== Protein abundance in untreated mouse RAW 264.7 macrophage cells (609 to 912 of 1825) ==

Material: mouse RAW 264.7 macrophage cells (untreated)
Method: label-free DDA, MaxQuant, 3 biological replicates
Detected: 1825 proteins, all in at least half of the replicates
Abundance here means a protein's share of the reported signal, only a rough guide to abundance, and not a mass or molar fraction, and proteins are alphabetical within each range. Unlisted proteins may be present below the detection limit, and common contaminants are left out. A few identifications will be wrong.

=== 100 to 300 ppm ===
Aars1, Alanine--tRNA ligase, cytoplasmic
Abracl, Costars family protein ABRACL
Acot7, Cytosolic acyl coenzyme A thioester hydrolase
Acp1, Low molecular weight phosphotyrosine protein phosphatase
Acsl4, Long-chain-fatty-acid--CoA ligase 4
Adss1, Adenylosuccinate synthetase isozyme 1
Adss2, Adenylosuccinate synthetase isozyme 2
Afdn, Afadin
Ahcy, Adenosylhomocysteinase
Ahsa1, Activator of 90 kDa heat shock protein ATPase homolog 1
Aimp1, Aminoacyl tRNA synthase complex-interacting multifunctional protein 1
Ak4, Adenylate kinase 4, mitochondrial
Akr1a1, Aldo-keto reductase family 1 member A1
Aldh9a1, 4-trimethylaminobutyraldehyde dehydrogenase
Ap1b1, AP-1 complex subunit beta-1
Apex1, DNA repair nuclease/redox regulator APEX1
Arhgef1, Rho guanine nucleotide exchange factor 1
Arhgef7, Rho guanine nucleotide exchange factor 7
Arl3, ADP-ribosylation factor-like protein 3
Arpc2, Actin-related protein 2/3 complex subunit 2
Asns, Asparagine synthetase [glutamine-hydrolyzing]
Atox1, Copper transport protein ATOX1
Atp5mg, ATP synthase F(0) complex subunit g, mitochondrial
Atp5mk, ATP synthase F(0) complex subunit k, mitochondrial
Atp5po, ATP synthase peripheral stalk subunit OSCP, mitochondrial
Atp6v0d1, V-type proton ATPase subunit d 1
Atp6v1c1, V-type proton ATPase subunit C 1
Bag2, BAG family molecular chaperone regulator 2
Bola2, BolA-like protein 2
Caprin1, Caprin-1
Capza2, F-actin-capping protein subunit alpha-2
Cars1, Cysteine--tRNA ligase, cytoplasmic
Cat, Catalase
Cd180, CD180 antigen
Cdc5l, Cell division cycle 5-like protein
Cdk1, Cyclin-dependent kinase 1
Chd4, Chromodomain-helicase-DNA-binding protein 4
Cltb, Clathrin light chain B
Cnpy3, Protein canopy homolog 3
Colec12, Collectin-12
Copa, Coatomer subunit alpha
Copb1, Coatomer subunit beta
Cox6c, Cytochrome c oxidase subunit 6C
Creld2, Protein disulfide isomerase Creld2
Cst3, Cystatin-C
Cstb, Cystatin-B
Cstf2, Cleavage stimulation factor subunit 2
Dctn2, Dynactin subunit 2
Ddt, D-dopachrome decarboxylase
Dhfr, Dihydrofolate reductase
Dhx9, ATP-dependent RNA helicase A
Dld, Dihydrolipoyl dehydrogenase, mitochondrial
Dnaja2, DnaJ homolog subfamily A member 2
Dnm1l, Dynamin-1-like protein
Dpy30, Protein dpy-30 homolog
Dr1, Protein Dr1
Drap1, Dr1-associated corepressor
Drg1, Developmentally-regulated GTP-binding protein 1
Dynlrb1, Dynein light chain roadblock-type 1
Eif1, Eukaryotic translation initiation factor 1
Eif2b5, Translation initiation factor eIF2B subunit epsilon
Eif3d, Eukaryotic translation initiation factor 3 subunit D
Eif3e, Eukaryotic translation initiation factor 3 subunit E
Eif3f, Eukaryotic translation initiation factor 3 subunit F
Eif4b, Eukaryotic translation initiation factor 4B
Eif5b, Eukaryotic translation initiation factor 5B
Eif6, Eukaryotic translation initiation factor 6
Eloc, Elongin-C
Etf1, Eukaryotic peptide chain release factor subunit 1
Fbl, rRNA 2'-O-methyltransferase fibrillarin
Fcgr1, High affinity immunoglobulin gamma Fc receptor I
Fhl3, Four and a half LIM domains protein 3
Frmd7, FERM domain-containing protein 7
Fxr1, RNA-binding protein FXR1
Fxyd2, Sodium/potassium-transporting ATPase subunit gamma
Gart, Trifunctional purine biosynthetic protein adenosine-3
Gbe1, 1,4-alpha-glucan-branching enzyme
Get3, ATPase GET3
Gfpt1, Glutamine--fructose-6-phosphate aminotransferase [isomerizing] 1
Glod4, Glyoxalase domain-containing protein 4
Gmps, GMP synthase [glutamine-hydrolyzing]
Gnai2, Guanine nucleotide-binding protein G(i) subunit alpha-2
Gng2, Guanine nucleotide-binding protein G(I)/G(S)/G(O) subunit gamma-2
Grb2, Growth factor receptor-bound protein 2
Grn, Progranulin
Gsdmd, Gasdermin-D
Gusb, Beta-glucuronidase
H2-L, H-2 class I histocompatibility antigen, L-D alpha chain
Hddc2, 5'-deoxynucleotidase HDDC2
Hk1, Hexokinase-1
Hk2, Hexokinase-2
Hmga1, High mobility group protein HMG-I/HMG-Y
Hmgb3, High mobility group protein B3
Hnrnpdl, Heterogeneous nuclear ribonucleoprotein D-like
Hspa14, Heat shock 70 kDa protein 14
Hspa4l, Heat shock 70 kDa protein 4L
Iars1, Isoleucine--tRNA ligase, cytoplasmic
Igbp1, Immunoglobulin-binding protein 1
Igf2r, Cation-independent mannose-6-phosphate receptor
Ipo7, Importin-7
Itpa, Inosine triphosphate pyrophosphatase
Kars1, Lysine--tRNA ligase
Khdrbs1, KH domain-containing, RNA-binding, signal transduction-associated protein 1
Lasp1, LIM and SH3 domain protein 1
Lman1, Protein ERGIC-53
Lpl, Lipoprotein lipase
Lrpprc, Leucine-rich PPR motif-containing protein, mitochondrial
Luc7l2, Putative RNA-binding protein Luc7-like 2
Lzic, Protein LZIC
Macf1, Microtubule-actin cross-linking factor 1, isoforms 1/2/3/4
Macroh2a1, Core histone macro-H2A.1
Map2k1, Dual specificity mitogen-activated protein kinase kinase 1
Map4, Microtubule-associated protein 4
Mapk3, Mitogen-activated protein kinase 3
Mars1, Methionine--tRNA ligase, cytoplasmic
Mat2a, S-adenosylmethionine synthase isoform type-2
Mcm3, DNA replication licensing factor MCM3
Mcm6, DNA replication licensing factor MCM6
Mcm7, DNA replication licensing factor MCM7
Mix23, Protein MIX23
Mogs, Mannosyl-oligosaccharide glucosidase
Mrpl40, Large ribosomal subunit protein mL40
Mrpl41, Large ribosomal subunit protein mL41
Mrpl49, Large ribosomal subunit protein mL49
Mrps31, Small ribosomal subunit protein mS31
Msh6, DNA mismatch repair protein Msh6
Mtco2, Cytochrome c oxidase subunit 2
Mtpn, Myotrophin
Mvp, Major vault protein
Nampt, Nicotinamide phosphoribosyltransferase
Nans, N-acetylneuraminate-9-phosphate synthase
Ncf1, Neutrophil cytosol factor 1
Ncf4, Neutrophil cytosol factor 4
Ncstn, Nicastrin
Ndrg2, Protein NDRG2
Ndufs1, NADH-ubiquinone oxidoreductase 75 kDa subunit, mitochondrial
Ndufs4, NADH dehydrogenase [ubiquinone] iron-sulfur protein 4, mitochondrial
Ndufs6, NADH dehydrogenase [ubiquinone] iron-sulfur protein 6, mitochondrial
Ndufv2, NADH dehydrogenase [ubiquinone] flavoprotein 2, mitochondrial
Nek9, Serine/threonine-protein kinase Nek9
Niban1, Protein Niban 1
Niban2, Protein Niban 2
Nomo1, BOS complex subunit NOMO1
Nono, Non-POU domain-containing octamer-binding protein
Nptn, Neuroplastin
Nudt5, ADP-sugar pyrophosphatase
Nup62, Nuclear pore glycoprotein p62
Oat, Ornithine aminotransferase, mitochondrial
Ogdh, 2-oxoglutarate dehydrogenase complex component E1
Parp1, Poly [ADP-ribose] polymerase 1
Pds5a, Sister chromatid cohesion protein PDS5 homolog A
Pdxdc1, Pyridoxal-dependent decarboxylase domain-containing protein 1
Pdxk, Pyridoxal kinase
Pfas, Phosphoribosylformylglycinamidine synthase
Pfdn2, Prefoldin subunit 2
Pfkm, ATP-dependent 6-phosphofructokinase, muscle type
Pgm1, Phosphoglucomutase-1
Pitpna, Phosphatidylinositol transfer protein alpha isoform
Pld3, 5'-3' exonuclease PLD3
Pls3, Plastin-3
Plxnb2, Plexin-B2
Ppa1, Inorganic pyrophosphatase
Prdx3, Thioredoxin-dependent peroxide reductase, mitochondrial
Prkar1a, cAMP-dependent protein kinase type I-alpha regulatory subunit
Prpf4, U4/U6 small nuclear ribonucleoprotein Prp4
Prpf8, Pre-mRNA-processing-splicing factor 8
Psma1, Proteasome subunit alpha type-1
Psmb6, Proteasome subunit beta type-6
Psmc1, 26S proteasome regulatory subunit 4
Psmc5, 26S proteasome regulatory subunit 8
Psmc6, 26S proteasome regulatory subunit 10B
Psmd1, 26S proteasome non-ATPase regulatory subunit 1
Psmd2, 26S proteasome non-ATPase regulatory subunit 2
Psmd3, 26S proteasome non-ATPase regulatory subunit 3
Psme2, Proteasome activator complex subunit 2
Ptprc, Receptor-type tyrosine-protein phosphatase C
Puf60, Poly(U)-binding-splicing factor PUF60
Qars1, Glutamine--tRNA ligase
Qki, KH domain-containing RNA-binding protein QKI
Rab10, Ras-related protein Rab-10
Rab31, Ras-related protein Rab-31
Rab5c, Ras-related protein Rab-5C
Rab6a/Rab6b, Ras-related protein Rab-6A
Raly, RNA-binding protein Raly
Rangap1, Ran GTPase-activating protein 1
Rbbp4, Histone-binding protein RBBP4
Rcc2, Protein RCC2
Rdx, Radixin
Ric8a, Chaperone Ric-8A
Rigi, Antiviral innate immune response receptor RIG-I
Rnf213, E3 ubiquitin-protein ligase RNF213
Rpa3, Replication protein A 14 kDa subunit
Rpl18a, Large ribosomal subunit protein eL20
Rpl26, Large ribosomal subunit protein uL24
Rpl34, Large ribosomal subunit protein eL34
Rpl5, Large ribosomal subunit protein uL18
Rps27, Small ribosomal subunit protein eS27
Rwdd1, RWD domain-containing protein 1
Sae1, SUMO-activating enzyme subunit 1
Samhd1, Deoxynucleoside triphosphate triphosphohydrolase SAMHD1
Sar1b, Small COPII coat GTPase SAR1B
Sdf2l1, Stromal cell-derived factor 2-like protein 1
Sec22b, Vesicle-trafficking protein SEC22b
Septin2, Septin-2
Septin7, Septin-7
Sf3b1, Splicing factor 3B subunit 1
Shtn1, Shootin-1
Skp1, S-phase kinase-associated protein 1
Slc1a5, Neutral amino acid transporter B(0)
Slc25a10, Mitochondrial dicarboxylate carrier
Slc4a7, Sodium bicarbonate cotransporter 3
Snrnp200, U5 small nuclear ribonucleoprotein 200 kDa helicase
Snrpe, Small nuclear ribonucleoprotein E
Snu13, NHP2-like protein 1
Son, Protein SON
Srprb, Signal recognition particle receptor subunit beta
Srsf9, Serine/arginine-rich splicing factor 9
Ssr4, Translocon-associated protein subunit delta
Strap, Serine-threonine kinase receptor-associated protein
Stx7, Syntaxin-7
Sugt1, Protein SGT1 homolog
Supt16h, FACT complex subunit SPT16
Synj2bp, Synaptojanin-2-binding protein
Tbcd, Tubulin-specific chaperone D
Tcea1, Transcription elongation factor A protein 1
Tcof1, Treacle protein
Timm8a1/Timm8a2, Mitochondrial import inner membrane translocase subunit Tim8 A
Timm8b, Mitochondrial import inner membrane translocase subunit Tim8 B
Tmed10, Transmembrane emp24 domain-containing protein 10
Tmod3, Tropomodulin-3
Tmx1, Thioredoxin-related transmembrane protein 1
Tomm22, Mitochondrial import receptor subunit TOM22 homolog
Tomm6, Mitochondrial import receptor subunit TOM6 homolog
Top1, DNA topoisomerase 1
Top2a, DNA topoisomerase 2-alpha
Tor1aip1, Torsin-1A-interacting protein 1
Trap1, Heat shock protein 75 kDa, mitochondrial
Tuba1c/Tuba8, Tubulin alpha-1C chain
Tuba4a, Tubulin alpha-4A chain
Txndc17, Thioredoxin domain-containing protein 17
Ube2d3/Ube2d2b/Ube2d2, Ubiquitin-conjugating enzyme E2 D3
Ubxn7, UBX domain-containing protein 7
Ufm1, Ubiquitin-fold modifier 1
Uqcrc2, Cytochrome b-c1 complex subunit 2, mitochondrial
Uqcrfs1, Cytochrome b-c1 complex subunit Rieske, mitochondrial
Uqcrh, Cytochrome b-c1 complex subunit 6, mitochondrial
Uso1, General vesicular transport factor p115
Usp15, Ubiquitin carboxyl-terminal hydrolase 15
Vamp8, Vesicle-associated membrane protein 8
Vcl, Vinculin
Vti1b, Vesicle transport through interaction with t-SNAREs homolog 1B
Vwa5a, von Willebrand factor A domain-containing protein 5A
Wdr1, WD repeat-containing protein 1
Xpnpep1, Xaa-Pro aminopeptidase 1
Yars1, Tyrosine--tRNA ligase, cytoplasmic
Znf207, BUB3-interacting and GLEBS motif-containing protein ZNF207
Zpr1, Zinc finger protein ZPR1

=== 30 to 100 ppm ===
Acaa2, 3-ketoacyl-CoA thiolase, mitochondrial
Adpgk, ADP-dependent glucokinase
Adrm1, Proteasomal ubiquitin receptor ADRM1
Aldh18a1, Delta-1-pyrroline-5-carboxylate synthase
Atg2b, Autophagy-related protein 2 homolog B
Bzw2, eIF5-mimic protein 1
Cd47, Leukocyte surface antigen CD47
Cisd2, CDGSH iron-sulfur domain-containing protein 2
Commd9, COMM domain-containing protein 9
Cox5b, Cytochrome c oxidase subunit 5B, mitochondrial
Cox7c, Cytochrome c oxidase subunit 7C, mitochondrial
Ctsa, Lysosomal protective protein
Ddx19a, ATP-dependent RNA helicase DDX19A
Dnajc9, DnaJ homolog subfamily C member 9
Dnmt1, DNA (cytosine-5)-methyltransferase 1
Dock2, Dedicator of cytokinesis protein 2
Dpp7, Dipeptidyl peptidase 2
Eif2s3x/Eif2s3y, Eukaryotic translation initiation factor 2 subunit 3, X-linked
Eif3h, Eukaryotic translation initiation factor 3 subunit H
Eif3k, Eukaryotic translation initiation factor 3 subunit K
Eif3l, Eukaryotic translation initiation factor 3 subunit L
Eif5, Eukaryotic translation initiation factor 5
Gclm, Glutamate--cysteine ligase regulatory subunit
Gsr, Glutathione reductase, mitochondrial
Gtpbp1, GTP-binding protein 1
Hpcal1, Hippocalcin-like protein 1
Iap, IgE-binding protein
Icam1, Intercellular adhesion molecule 1
Lsm8, U6 snRNA-associated Sm-like protein LSm8
Me2, NAD-dependent malic enzyme, mitochondrial
Ncf2, Neutrophil cytosol factor 2
Ndufs8, NADH dehydrogenase [ubiquinone] iron-sulfur protein 8, mitochondrial
Npc2, NPC intracellular cholesterol transporter 2
Nudcd2, NudC domain-containing protein 2
Otub1, Ubiquitin thioesterase OTUB1
Plek, Pleckstrin
Ppp4r3b, Serine/threonine-protein phosphatase 4 regulatory subunit 3B
Ppt1, Palmitoyl-protein thioesterase 1
Rnpep, Aminopeptidase B
Smc1a, Structural maintenance of chromosomes protein 1A
Ssbp1, Single-stranded DNA-binding protein, mitochondrial
Tcerg1, Transcription elongation regulator 1
Txnip, Thioredoxin-interacting protein
Uchl5, Ubiquitin carboxyl-terminal hydrolase isozyme L5
Usp7, Ubiquitin carboxyl-terminal hydrolase 7
Xpo1, Exportin-1
Zc3hav1, Zinc finger CCCH-type antiviral protein 1